## Zea mays LOC542737 (Glucose-1-phosphate adenylyltransferase)

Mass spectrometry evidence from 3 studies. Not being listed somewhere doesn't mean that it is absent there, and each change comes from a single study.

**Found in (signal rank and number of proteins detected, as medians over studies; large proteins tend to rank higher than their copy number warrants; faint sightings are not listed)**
• leaf: rank 880 of 1400 (2 studies, 840 to 920)
• embryo: rank 1100 of 1700 (1 study)

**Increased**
• PEG osmotic stress vs control in tolerant line, in leaves of popcorn maize seedlings of the osmotic-tolerant inbred line 1824-2: 3.3-fold (n=3)
• PEG osmotic stress vs control in sensitive line, in leaves of popcorn maize seedlings of the osmotic-sensitive inbred line 1877-3: 2.7-fold (n=3)